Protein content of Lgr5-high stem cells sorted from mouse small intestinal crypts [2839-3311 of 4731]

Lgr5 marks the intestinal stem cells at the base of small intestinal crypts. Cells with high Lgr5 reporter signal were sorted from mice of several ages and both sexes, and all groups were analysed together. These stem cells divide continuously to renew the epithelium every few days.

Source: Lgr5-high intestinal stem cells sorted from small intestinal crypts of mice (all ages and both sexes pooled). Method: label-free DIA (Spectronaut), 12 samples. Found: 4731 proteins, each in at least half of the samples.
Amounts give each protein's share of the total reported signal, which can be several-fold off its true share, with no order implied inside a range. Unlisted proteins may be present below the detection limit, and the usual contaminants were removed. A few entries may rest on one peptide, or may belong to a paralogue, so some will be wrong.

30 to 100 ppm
Aak1 (AP2-associated protein kinase 1)
Agfg1 (Arf-GAP domain and FG repeat-containing protein 1)
Akr1e2 (1,5-anhydro-D-fructose reductase)
Ap3m1 (AP-3 complex subunit mu-1)
Ash2l (Set1/Ash2 histone methyltransferase complex subunit ASH2)
Aspscr1 (Tether containing UBX domain for GLUT4)
Atxn10 (Ataxin-10)
B3gnt3 (N-acetyllactosaminide beta-1,3-N-acetylglucosaminyltransferase 3)
Bad (Bcl2-associated agonist of cell death)
Bcl2l1 (Bcl-2-like protein 1)
Bcl2l13 (Bcl-2-like protein 13)
Birc6 (Dual E2 ubiquitin-conjugating enzyme/E3 ubiquitin-protein ligase BIRC6)
Ccdc6 (Coiled-coil domain-containing protein 6)
Cdc23 (Cell division cycle protein 23 homolog)
Cdkn2aip (CDKN2A-interacting protein)
Ciao2b (Cytosolic iron-sulfur assembly component 2B)
Cmc2 (COX assembly mitochondrial protein 2 homolog)
Cnp (2',3'-cyclic-nucleotide 3'-phosphodiesterase)
Cnpy3 (Protein canopy homolog 3)
Cpsf2 (Cleavage and polyadenylation specificity factor subunit 2)
Crnkl1 (Crooked neck-like protein 1)
Cul5 (Cullin-5)
Dido1 (Death-inducer obliterator 1)
Dnah3 (Dynein axonemal heavy chain 3)
Dnttip2 (Deoxynucleotidyltransferase terminal-interacting protein 2)
Dock7 (Dedicator of cytokinesis protein 7)
Ftsj3 (pre-rRNA 2'-O-ribose RNA methyltransferase FTSJ3)
Gatd1 (Glutamine amidotransferase-like class 1 domain-containing protein 1)
Golim4 (Golgi integral membrane protein 4)
Hdac2 (Histone deacetylase 2)
Hectd3 (E3 ubiquitin-protein ligase HECTD3)
Hirip3 (HIRA-interacting protein 3)
Hmbs (Porphobilinogen deaminase)
Isca2 (Iron-sulfur cluster assembly 2 homolog, mitochondrial)
Lancl2 (LanC-like protein 2)
Mmgt1 (ER membrane protein complex subunit 5)
Mylk (Myosin light chain kinase, smooth muscle)
Napg (Gamma-soluble NSF attachment protein)
Nat2 (Arylamine N-acetyltransferase 2)
Nbn (Nibrin)
Ncaph (Condensin complex subunit 2)
Ndrg2 (Protein NDRG2)
Neurl4 (Neuralized-like protein 4)
Nudcd1 (NudC domain-containing protein 1)
Pclaf (PCNA-associated factor)
Pex19 (Peroxisomal biogenesis factor 19)
Pipox (Peroxisomal sarcosine oxidase)
Pkp1 (Plakophilin-1)
Pm20d1 (N-fatty-acyl-amino acid synthase/hydrolase PM20D1)
Polr2l (DNA-directed RNA polymerases I, II, and III subunit RPABC5)
Praf2 (PRA1 family protein 2)
Prap1 (Proline-rich acidic protein 1)
Prkaa2 (5'-AMP-activated protein kinase catalytic subunit alpha-2)
Prkci (Protein kinase C iota type)
Rab27b (Ras-related protein Rab-27B)
Racgap1 (Rac GTPase-activating protein 1)
Rtn4ip1 (NAD(P)H oxidoreductase RTN4IP1, mitochondrial)
Scamp3 (Secretory carrier-associated membrane protein 3)
Scrn2 (Secernin-2)
Sepsecs (O-phosphoseryl-tRNA(Sec) selenium transferase)
Snx4 (Sorting nexin-4)
Srek1 (Splicing regulatory glutamine/lysine-rich protein 1)
Stag2 (Cohesin subunit SA-2)
Strn (Striatin)
Tbl3 (Transducin beta-like protein 3)
Terf2ip (Telomeric repeat-binding factor 2-interacting protein 1)
Thoc3 (THO complex subunit 3)
Timm22 (Mitochondrial import inner membrane translocase subunit Tim22)
Tmx3 (Protein disulfide-isomerase TMX3)
Triap1 (TP53-regulated inhibitor of apoptosis 1)
Trmt10c (tRNA methyltransferase 10 homolog C)
Tspan14 (Tetraspanin-14)
Uhrf1 (E3 ubiquitin-protein ligase UHRF1)
Uqcc4 (Ubiquinol-cytochrome c reductase complex assembly factor 4)
Utp15 (U3 small nucleolar RNA-associated protein 15 homolog)
Vdr (Vitamin D3 receptor)
Vps26b (Vacuolar protein sorting-associated protein 26B)
Vti1b (Vesicle transport through interaction with t-SNAREs homolog 1B)
Wapl (Wings apart-like protein homolog)
Wiz (Protein Wiz)
Wrnip1 (ATPase WRNIP1)
Wtap (Pre-mRNA-splicing regulator WTAP)
Xpo7 (Exportin-7)
Yipf4 (Protein YIPF4)
Zc3h13 (Zinc finger CCCH domain-containing protein 13)
Zfpm1 (Zinc finger protein ZFPM1)
Znrd2 (Protein ZNRD2)

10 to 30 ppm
Abcg2 (Broad substrate specificity ATP-binding cassette transporter ABCG2)
Abcg5 (ATP-binding cassette sub-family G member 5)
Abhd12 (Lysophosphatidylserine lipase ABHD12)
Acaca (Acetyl-CoA carboxylase 1)
Acadsb (Short/branched chain specific acyl-CoA dehydrogenase, mitochondrial)
Acbd3 (Golgi resident protein GCP60)
Acot11 (Acyl-coenzyme A thioesterase 11)
Acsm3 (Acyl-coenzyme A synthetase ACSM3, mitochondrial)
Aga (N(4)-(beta-N-acetylglucosaminyl)-L-asparaginase)
Agmo (Alkylglycerol monooxygenase)
Agr3 (Anterior gradient protein 3)
Ahctf1 (Protein ELYS)
Ahcyl1 (S-adenosylhomocysteine hydrolase-like protein 1)
Alg11 (GDP-Man:Man(3)GlcNAc(2)-PP-Dol alpha-1,2-mannosyltransferase)
Amer1 (APC membrane recruitment protein 1)
Ankmy2 (Ankyrin repeat and MYND domain-containing protein 2)
Ankrd17 (Ankyrin repeat domain-containing protein 17)
Anks4b (Ankyrin repeat and SAM domain-containing protein 4B)
Ano6 (Anoctamin-6)
Ap2a2 (AP-2 complex subunit alpha-2)
Ap3d1 (AP-3 complex subunit delta-1)
Apaf1 (Apoptotic protease-activating factor 1)
Apob (Apolipoprotein B-100)
Apoe (Apolipoprotein E)
Aqr (RNA helicase aquarius)
Arfgef1 (Brefeldin A-inhibited guanine nucleotide-exchange protein 1)
Armc8 (Armadillo repeat-containing protein 8)
Armh3 (Armadillo-like helical domain-containing protein 3)
Bag1 (BAG family molecular chaperone regulator 1)
Bag3 (BAG family molecular chaperone regulator 3)
Bag4 (BAG family molecular chaperone regulator 4)
Bcar1 (Breast cancer anti-estrogen resistance protein 1)
Bcs1l (Mitochondrial chaperone BCS1)
Bola3 (BolA-like protein 3)
Bop1 (Ribosome biogenesis protein BOP1)
Brcc3 (Lys-63-specific deubiquitinase BRCC36)
Bspry (B box and SPRY domain-containing protein)
Ca9 (Carbonic anhydrase 9)
Cc2d1b (Coiled-coil and C2 domain-containing protein 1B)
Ccdc43 (Coiled-coil domain-containing protein 43)
Cd81 (CD81 antigen)
Cdc16 (Cell division cycle protein 16 homolog)
Cdhr5 (Cadherin-related family member 5)
Cdk5rap3 (CDK5 regulatory subunit-associated protein 3)
Celsr2 (Cadherin EGF LAG seven-pass G-type receptor 2)
Cep43 (Centrosomal protein 43)
Cgref1 (Cell growth regulator with EF hand domain protein 1)
Chchd1 (Small ribosomal subunit protein mS37)
Chchd6 (MICOS complex subunit Mic25)
Chmp1a (Charged multivesicular body protein 1a)
Chmp5 (Charged multivesicular body protein 5)
Chmp6 (Charged multivesicular body protein 6)
Chp1 (Calcineurin B homologous protein 1)
Clip2 (CAP-Gly domain-containing linker protein 2)
Clptm1l (Lipid scramblase CLPTM1L)
Cnot9 (CCR4-NOT transcription complex subunit 9)
Colgalt1 (Procollagen galactosyltransferase 1)
Commd10 (COMM domain-containing protein 10)
Commd3 (COMM domain-containing protein 3)
Coq5 (2-methoxy-6-polyprenyl-1,4-benzoquinol methylase, mitochondrial)
Coro7 (Coronin-7)
Cox15 (Heme A synthase COX15)
Cox6a1 (Cytochrome c oxidase subunit 6A1, mitochondrial)
Cox7a2l (Cytochrome c oxidase subunit 7A2-like, mitochondrial)
Cpd (Carboxypeptidase D)
Cpe (Carboxypeptidase E)
Cr1l (Complement component receptor 1-like protein)
Cryzl1 (Quinone oxidoreductase-like protein 1)
Cst3 (Cystatin-C)
Cstf1 (Cleavage stimulation factor subunit 1)
Ctcf (Transcriptional repressor CTCF)
Ctdp1 (RNA polymerase II subunit A C-terminal domain phosphatase)
Ctnnbip1 (Beta-catenin-interacting protein 1)
Cul2 (Cullin-2)
Cul4a (Cullin-4A)
Cul4b (Cullin-4B)
Cwc22 (Pre-mRNA-splicing factor CWC22 homolog)
Cybc1 (Cytochrome b-245 chaperone 1)
Cyp4f3 (Cytochrome P450 4F3)
Cyp4v2 (Cytochrome P450 4V2)
Cystm1 (Cysteine-rich and transmembrane domain-containing protein 1)
Dag1 (Dystroglycan 1)
Dbr1 (Lariat debranching enzyme)
Dcaf8 (DDB1- and CUL4-associated factor 8)
Ddah1 (N(G),N(G)-dimethylarginine dimethylaminohydrolase 1)
Ddc (Aromatic-L-amino-acid decarboxylase)
Ddrgk1 (DDRGK domain-containing protein 1)
Ddx27 (Probable ATP-dependent RNA helicase DDX27)
Ddx50 (ATP-dependent RNA helicase DDX50)
Ddx56 (Probable ATP-dependent RNA helicase DDX56)
Dennd4c (DENN domain-containing protein 4C)
Desi2 (Deubiquitinase DESI2)
Dguok (Deoxyguanosine kinase, mitochondrial)
Dhrs11 (Dehydrogenase/reductase SDR family member 11)
Dlg3 (Disks large homolog 3)
Dpp7 (Dipeptidyl peptidase 2)
Dtx3l (E3 ubiquitin-protein ligase DTX3L)
Ect2 (Protein ECT2)
Egfr (Epidermal growth factor receptor)
Eif1a (Eukaryotic translation initiation factor 1A)
Eif2b1 (Translation initiation factor eIF2B subunit alpha)
Eif4e2 (Eukaryotic translation initiation factor 4E type 2)
Elf1 (ETS-related transcription factor Elf-1)
Epb41 (Protein 4.1)
Epb41l5 (Band 4.1-like protein 5)
Ephb2 (Ephrin type-B receptor 2)
Ephb3 (Ephrin type-B receptor 3)
Ergic3 (Endoplasmic reticulum-Golgi intermediate compartment protein 3)
Espn (Espin)
Esrp2 (Epithelial splicing regulatory protein 2)
Exosc10 (Exosome complex component 10)
Exosc2 (Exosome complex component RRP4)
Exosc8 (Exosome complex component RRP43)
Fahd2a (Oxaloacetate tautomerase Fahd2a, mitochondrial)
Fam120c (Constitutive coactivator of PPAR-gamma-like protein 2)
Fam20b (Glycosaminoglycan xylosylkinase)
Fam76b (Protein FAM76B)
Fbh1 (F-box DNA helicase 1)
Fdx2 (Ferredoxin-2, mitochondrial)
Fdxr (NADPH:adrenodoxin oxidoreductase, mitochondrial)
Fhl2 (Four and a half LIM domains protein 2)
Flii (Protein flightless-1 homolog)
Fmo5 (Flavin-containing monooxygenase 5)
Fnbp1l (Formin-binding protein 1-like)
Gabarapl2 (Gamma-aminobutyric acid receptor-associated protein-like 2)
Galnt3 (Polypeptide N-acetylgalactosaminyltransferase 3)
Gatb (Glutamyl-tRNA(Gln) amidotransferase subunit B, mitochondrial)
Gemin2 (Gem-associated protein 2)
Gfer (FAD-linked sulfhydryl oxidase ALR)
Gga1 (ADP-ribosylation factor-binding protein GGA1)
Git1 (ARF GTPase-activating protein GIT1)
Glipr2 (Golgi-associated plant pathogenesis-related protein 1)
Gna13 (Guanine nucleotide-binding protein subunit alpha-13)
Gnl3 (Guanine nucleotide-binding protein-like 3)
Gosr1 (Golgi SNAP receptor complex member 1)
Gpt (Alanine aminotransferase 1)
Gsn (Gelsolin)
Gtf2f2 (General transcription factor IIF subunit 2)
Habp2 (Factor VII-activating protease)
Hagh (Hydroxyacylglutathione hydrolase, mitochondrial)
Hbs1l (HBS1-like protein)
Hdac3 (Histone deacetylase 3)
Herc4 (Probable E3 ubiquitin-protein ligase HERC4)
Hid1 (Protein HID1)
Hmox2 (Heme oxygenase 2)
Hnf4g (Hepatocyte nuclear factor 4-gamma)
Hpca (Neuron-specific calcium-binding protein hippocalcin)
Hsd11b2 (11-beta-hydroxysteroid dehydrogenase type 2)
Hsdl1 (Inactive hydroxysteroid dehydrogenase-like protein 1)
Hsdl2 (Hydroxysteroid dehydrogenase-like protein 2)
Hspa13 (Heat shock 70 kDa protein 13)
Htatip2 (Protein HTATIP2)
Igf2r (Cation-independent mannose-6-phosphate receptor)
Il19 (Interleukin-19)
Ilk (Scaffold protein ILK)
Inppl1 (Phosphatidylinositol 3,4,5-trisphosphate 5-phosphatase 2)
Ints3 (Integrator complex subunit 3)
Ints5 (Integrator complex subunit 5)
Ints9 (Integrator complex subunit 9)
Isy1 (Pre-mRNA-splicing factor ISY1 homolog)
Itga1 (Integrin alpha-1)
Iws1 (Protein IWS1 homolog)
Jmjd6 (Bifunctional arginine demethylase and lysyl-hydroxylase JMJD6)
Kat7 (Histone acetyltransferase KAT7)
Kcnq1 (Potassium voltage-gated channel subfamily KQT member 1)
Kdsr (3-ketodihydrosphingosine reductase)
Kiaa0319l (Dyslexia-associated protein KIAA0319-like protein)
Kif11 (Kinesin-like protein KIF11)
Kif4 (Chromosome-associated kinesin KIF4)
Kifc1 (Kinesin-like protein KIFC1)
Klf3 (Krueppel-like factor 3)
Kpna1 (Importin subunit alpha-5)
Kpna6 (Importin subunit alpha-7)
Kyat1 (Kynurenine--oxoglutarate transaminase 1)
Lactb2 (Endoribonuclease LACTB2)
Lamtor3 (Ragulator complex protein LAMTOR3)
Lemd2 (LEM domain-containing protein 2)
Lhpp (Phospholysine phosphohistidine inorganic pyrophosphate phosphatase)
Limd1 (LIM domain-containing protein 1)
Lmf2 (Lipase maturation factor 2)
Lnpk (Endoplasmic reticulum junction formation protein lunapark)
Lrrfip1 (Leucine-rich repeat flightless-interacting protein 1)
Lsm14a (Protein LSM14 homolog A)
Lsm4 (U6 snRNA-associated Sm-like protein LSm4)
Lyplal1 (Lysophospholipase-like protein 1)
Lzic (Protein LZIC)
Macf1 (Microtubule-actin cross-linking factor 1, isoforms 1/2/3/4)
Mad1l1 (Mitotic spindle assembly checkpoint protein MAD1)
Maip1 (m-AAA protease-interacting protein 1, mitochondrial)
Map3k20 (Mitogen-activated protein kinase kinase kinase 20)
Mapk14 (Mitogen-activated protein kinase 14)
Mbp (Myelin basic protein)
Mcee (Methylmalonyl-CoA epimerase, mitochondrial)
Mettl1 (tRNA (guanine-N(7)-)-methyltransferase)
Mink1 (Misshapen-like kinase 1)
Mme (Neprilysin)
Mogat2 (2-acylglycerol O-acyltransferase 2)
Morf4l2 (Mortality factor 4-like protein 2)
Mpi (Mannose-6-phosphate isomerase)
Mrpl34 (Large ribosomal subunit protein bL34m)
Mrpl43 (Large ribosomal subunit protein mL43)
Mrpl47 (Large ribosomal subunit protein uL29m)
Mrpl52 (Large ribosomal subunit protein mL52)
Mrpl53 (Large ribosomal subunit protein mL53)
Mrps18b (Small ribosomal subunit protein mS40)
Mrrf (Ribosome-recycling factor, mitochondrial)
Mtfp1 (Mitochondrial fission process protein 1)
Mtnd4 (NADH-ubiquinone oxidoreductase chain 4)
Myo1e (Unconventional myosin-Ie)
Myorg (Myogenesis-regulating glycosidase)
Naa30 (N-alpha-acetyltransferase 30)
Nagk (N-acetyl-D-glucosamine kinase)
Nek7 (Serine/threonine-protein kinase Nek7)
Nit1 (Deaminated glutathione amidase)
Nol11 (Nucleolar protein 11)
Nop10 (H/ACA ribonucleoprotein complex subunit 3)
Nosip (Nitric oxide synthase-interacting protein)
Nploc4 (Nuclear protein localization protein 4 homolog)
Nrf1 (Nuclear respiratory factor 1)
Nt5c3b (7-methylguanosine phosphate-specific 5'-nucleotidase)
Nudt14 (Uridine diphosphate glucose pyrophosphatase NUDT14)
Nudt16 (U8 snoRNA-decapping enzyme)
Nudt16l1 (Tudor-interacting repair regulator protein)
Nudt2 (Bis(5'-nucleosyl)-tetraphosphatase [asymmetrical])
Nudt3 (Diphosphoinositol polyphosphate phosphohydrolase 1)
Nudt9 (ADP-ribose pyrophosphatase, mitochondrial)
Nvl (Nuclear valosin-containing protein-like)
Oxsm (3-oxoacyl-[acyl-carrier-protein] synthase, mitochondrial)
P01648 (Ig kappa chain V-V region HP 91A3)
P06330 (Ig heavy chain V region AC38 205.12)
Pals1 (Protein PALS1)
Pals2 (Protein PALS2)
Parp2 (Poly [ADP-ribose] polymerase 2)
Parp9 (Protein mono-ADP-ribosyltransferase PARP9)
Parva (Alpha-parvin)
Pbld2 (Phenazine biosynthesis-like domain-containing protein 2)
Pcm1 (Pericentriolar material 1 protein)
Pdk2 ([Pyruvate dehydrogenase (acetyl-transferring)] kinase isozyme 2, mitochondrial)
Pea15 (Astrocytic phosphoprotein PEA-15)
Pex6 (Peroxisomal ATPase PEX6)
Pfdn5 (Prefoldin subunit 5)
Pgap1 (GPI inositol-deacylase)
Pgm2l1 (Glucose 1,6-bisphosphate synthase)
Phax (Phosphorylated adapter RNA export protein)
Pheta1 (Sesquipedalian-1)
Piezo2 (Piezo-type mechanosensitive ion channel component 2)
Pigb (GPI alpha-1,2-mannosyltransferase 3)
Pik3r1 (Phosphatidylinositol 3-kinase regulatory subunit alpha)
Pkig (cAMP-dependent protein kinase inhibitor gamma)
Pkn1 (Serine/threonine-protein kinase N1)
Pkn2 (Serine/threonine-protein kinase N2)
Plbd2 (Putative phospholipase B-like 2)
Pld1 (Phospholipase D1)
Pole3 (DNA polymerase epsilon subunit 3)
Polr1f (DNA-directed RNA polymerase I subunit RPA43)
Polr2d (DNA-directed RNA polymerase II subunit RPB4)
Ppan (Suppressor of SWI4 1 homolog)
Ppil3 (Peptidyl-prolyl cis-trans isomerase-like 3)
Ppm1a (Protein phosphatase 1A)
Ppm1b (Protein phosphatase 1B)
Ppp1r10 (Serine/threonine-protein phosphatase 1 regulatory subunit 10)
Ppp1r8 (Nuclear inhibitor of protein phosphatase 1)
Ppp2r5e (Serine/threonine-protein phosphatase 2A 56 kDa regulatory subunit epsilon isoform)
Ppp6r1 (Serine/threonine-protein phosphatase 6 regulatory subunit 1)
Prkar1a (cAMP-dependent protein kinase type I-alpha regulatory subunit)
Ptcd2 (Pentatricopeptide repeat-containing protein 2, mitochondrial)
Q80WR5 (UPF0688 protein C1orf174 homolog)
Q922M7 (Ashwin)
Rab27a (Ras-related protein Rab-27A)
Rab5b (Ras-related protein Rab-5B)
Rab9a (Ras-related protein Rab-9A)
Rabl6 (Rab-like protein 6)
Raf1 (RAF proto-oncogene serine/threonine-protein kinase)
Rala (Ras-related protein Ral-A)
Ranbp9 (Ran-binding protein 9)
Rbbp5 (Retinoblastoma-binding protein 5)
Rbbp6 (E3 ubiquitin-protein ligase RBBP6)
Rfk (Riboflavin kinase)
Rhot1 (Mitochondrial Rho GTPase 1)
Rhpn2 (Rhophilin-2)
Riox2 (Ribosomal oxygenase 2)
Ripk1 (Receptor-interacting serine/threonine-protein kinase 1)
Rnase1 (Ribonuclease pancreatic)
Rnf126 (E3 ubiquitin-protein ligase RNF126)
Rock1 (Rho-associated protein kinase 1)
Rp2 (Protein XRP2)
Rrp1b (Ribosomal RNA processing protein 1 homolog B)
Rrp7a (Ribosomal RNA-processing protein 7 homolog A)
Rsl24d1 (Probable ribosome biogenesis protein RLP24)
Rsrc2 (Arginine/serine-rich coiled-coil protein 2)
RtcA (RNA 3'-terminal phosphate cyclase)
Rwdd1 (RWD domain-containing protein 1)
Sarg (Specifically androgen-regulated gene protein)
Sars2 (Serine--tRNA ligase, mitochondrial)
Scamp1 (Secretory carrier-associated membrane protein 1)
Scfd2 (Sec1 family domain-containing protein 2)
Sdf2l1 (Stromal cell-derived factor 2-like protein 1)
Sdf4 (45 kDa calcium-binding protein)
Sec62 (Translocation protein SEC62)
Selenot (Thioredoxin reductase-like selenoprotein T)
Sema4b (Semaphorin-4B)
Septin6 (Septin-6)
Setd2 (Histone-lysine N-methyltransferase SETD2)
Sgpl1 (Sphingosine-1-phosphate lyase 1)
Skap2 (Src kinase-associated phosphoprotein 2)
Slc1a4 (Neutral amino acid transporter A)
Slc25a25 (Mitochondrial adenyl nucleotide antiporter SLC25A25)
Slc33a1 (Acetyl-coenzyme A transporter 1)
Slc35a1 (CMP-sialic acid transporter)
Slc44a3 (Choline transporter-like protein 3)
Slc4a4 (Electrogenic sodium bicarbonate cotransporter 1)
Slc67a1 (Solute carrier family 22 member 18)
Slc6a19 (Sodium-dependent neutral amino acid transporter B(0)AT1)
Slc7a8 (Large neutral amino acids transporter small subunit 2)
Smap (Small acidic protein)
Smoc2 (SPARC-related modular calcium-binding protein 2)
Smpdl3a (Cyclic GMP-AMP phosphodiesterase SMPDL3A)
Spag7 (Sperm-associated antigen 7)
Spint2 (Kunitz-type protease inhibitor 2)
Spout1 (28S rRNA (uridine-N(3))-methyltransferase)
Sptlc2 (Serine palmitoyltransferase 2)
Sra1 (Steroid receptor RNA activator 1)
Srp19 (Signal recognition particle 19 kDa protein)
Stam2 (Signal transducing adapter molecule 2)
Strn4 (Striatin-4)
Stx4 (Syntaxin-4)
Stx8 (Syntaxin-8)
Stxbp2 (Syntaxin-binding protein 2)
Stxbp3 (Syntaxin-binding protein 3)
Surf1 (Surfeit locus protein 1)
Surf6 (Surfeit locus protein 6)
Syap1 (Synapse-associated protein 1)
Tbc1d13 (TBC1 domain family member 13)
Thnsl2 (Threonine synthase-like 2)
Thoc5 (THO complex subunit 5 homolog)
Thumpd3 (tRNA (guanine(6)-N(2))-methyltransferase THUMP3)
Tiprl (TIP41-like protein)
Tmem236 (Transmembrane protein 236)
Tmem43 (Transmembrane protein 43)
Tmem87a (Transmembrane protein 87A)
Tnks1bp1 (182 kDa tankyrase-1-binding protein)
Tollip (Toll-interacting protein)
Tpk1 (Thiamine pyrophosphokinase 1)
Tpmt (Thiopurine S-methyltransferase)
Tprkb (EKC/KEOPS complex subunit Tprkb)
Tradd (Tumor necrosis factor receptor type 1-associated DEATH domain protein)
Tram1 (Translocating chain-associated membrane protein 1)
Trappc1 (Trafficking protein particle complex subunit 1)
Trappc5 (Trafficking protein particle complex subunit 5)
Treh (Trehalase)
Trip12 (E3 ubiquitin-protein ligase TRIP12)
Trmt6 (tRNA (adenine(58)-N(1))-methyltransferase non-catalytic subunit TRM6)
Trpm4 (Transient receptor potential cation channel subfamily M member 4)
Tspan15 (Tetraspanin-15)
Tssc4 (U5 small nuclear ribonucleoprotein TSSC4)
Tubgcp2 (Gamma-tubulin complex component 2)
Txndc9 (Thioredoxin domain-containing protein 9)
Txnl4a (Thioredoxin-like protein 4A)
Ube2g1 (Ubiquitin-conjugating enzyme E2 G1)
Ube2z (Ubiquitin-conjugating enzyme E2 Z)
Ube3a (Ubiquitin-protein ligase E3A)
Ubp1 (Upstream-binding protein 1)
Ubqln4 (Ubiquilin-4)
Ubxn4 (UBX domain-containing protein 4)
Ubxn7 (UBX domain-containing protein 7)
Ufsp2 (Ufm1-specific protease 2)
Usf1/Usf2 (Upstream stimulatory factor 1)
Usp19 (Ubiquitin carboxyl-terminal hydrolase 19)
Vac14 (Protein VAC14 homolog)
Vamp7 (Vesicle-associated membrane protein 7)
Vamp8 (Vesicle-associated membrane protein 8)
Vkorc1l1 (Vitamin K epoxide reductase complex subunit 1-like protein 1)
Vmp1 (Vacuole membrane protein 1)
Vps52 (Vacuolar protein sorting-associated protein 52 homolog)
Vsig10 (V-set and immunoglobulin domain-containing protein 10)
Wasl (Actin nucleation-promoting factor WASL)
Wdhd1 (WD repeat and HMG-box DNA-binding protein 1)
Wdr4 (tRNA (guanine-N(7)-)-methyltransferase non-catalytic subunit WDR4)
Wdr74 (WD repeat-containing protein 74)
Wdr82 (WD repeat-containing protein 82)
Xpot (Exportin-T)
Yap1 (Transcriptional coactivator YAP1)
Yes1 (Tyrosine-protein kinase Yes)
Yy1/Yy2 (Transcriptional repressor protein YY1)
Znf638 (Zinc finger protein 638)
Znf830 (Zinc finger protein 830)